**Metabolites in mouse RagA-deficient bone marrow-derived macrophages after 18 h with heat-killed E. coli versus untreated**

Bone marrow-derived macrophages came from mice in which the Rraga gene was deleted in culture by tamoxifen-induced Cre. RagA is the lysosomal GTPase that lets amino acids activate mTORC1, so these cells cannot properly sense nutrients through that route. The macrophages were fed heat-killed E. coli grown on uniformly 13C-labelled glucose. Bacteria that were not taken up were washed away, and the cells were harvested 18 h later and compared with untreated cells from the same animals.

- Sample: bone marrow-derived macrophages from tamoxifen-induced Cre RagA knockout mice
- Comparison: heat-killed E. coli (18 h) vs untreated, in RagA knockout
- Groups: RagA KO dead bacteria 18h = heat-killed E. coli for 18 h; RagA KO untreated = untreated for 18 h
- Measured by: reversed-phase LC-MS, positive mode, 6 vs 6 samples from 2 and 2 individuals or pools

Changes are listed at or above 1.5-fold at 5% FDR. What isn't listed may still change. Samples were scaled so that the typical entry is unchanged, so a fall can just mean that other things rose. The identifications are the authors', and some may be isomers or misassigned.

Of 55 compounds compared, 8 were higher and 7 lower in “RagA KO dead bacteria 18h” than in “RagA KO untreated”.

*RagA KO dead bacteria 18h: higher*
Citrulline: 8.3-fold, 6/6 agree; Dimethylglycine: 3.6-fold, 6/6 agree; S-Glutathionylcysteine: 3.1-fold, 6/6 agree; Aspartic acid: 2.2-fold, 6/6 agree; Valine: 2.1-fold, 6/6 agree; Cysteine: 2.1-fold, 6/6 agree; Guanidoacetic acid: 1.8-fold, 6/6 agree; Glutamic acid: 1.6-fold, 6/6 agree.

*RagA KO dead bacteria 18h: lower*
gamma-Glutamylputrescine: 2.1-fold, 6/6 agree; N-Acetylcitrulline: 2.1-fold, 6/6 agree; CMP: 2-fold, 6/6 agree; N5-Methylglutamine: 2-fold, 6/6 agree; gamma-Glutamylglutamine: 1.9-fold, 6/6 agree; N-Acetylornithine: 1.8-fold, 6/6 agree; gamma-Glutamylalanine: 1.6-fold, 6/6 agree.

Citrulline rises the most, consistent with inducible nitric oxide synthase converting arginine to nitric oxide and citrulline once macrophages sense bacteria. Cysteine and S-glutathionylcysteine also rise, while several gamma-glutamyl compounds fall, pointing to altered glutathione and gamma-glutamyl cycle turnover. The six replicates per group come from only two mice. Because the bacteria carried 13C, a metabolite also drawn from bacterial carbon can be split between unlabelled and labelled peaks, and the names here refer to the forms listed.